DG O-18:0_22:6

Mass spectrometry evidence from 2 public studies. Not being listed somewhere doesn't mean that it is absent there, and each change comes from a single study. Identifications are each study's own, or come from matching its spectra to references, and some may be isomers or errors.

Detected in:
• kidney (Mus musculus): 1 study
• small intestine (Mus musculus): 1 study
• mPDAC1 cells (Mus musculus): 1 study
• pancreatic cancer cells (Mus musculus): 1 study

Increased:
• KrasG12D; Trp53-null mouse pancreatic ductal adenocarcinoma cells (mPDAC1) cultured in TIFM supplemented with 1.149 mM arginine vs KrasG12D; Trp53-null mouse pancreatic ductal adenocarcinoma cells (mPDAC1) cultured in TIFM | arginine supplementation (1.149 mM) vs none, in TIFM with lipid-replete serum | 2.1x (n=3)

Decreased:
• KrasG12D; Trp53-null mouse pancreatic ductal adenocarcinoma cells (mPDAC1) cultured in RPMI-1640 | lipid-depleted vs lipid-replete serum, in RPMI | 2x (n=3)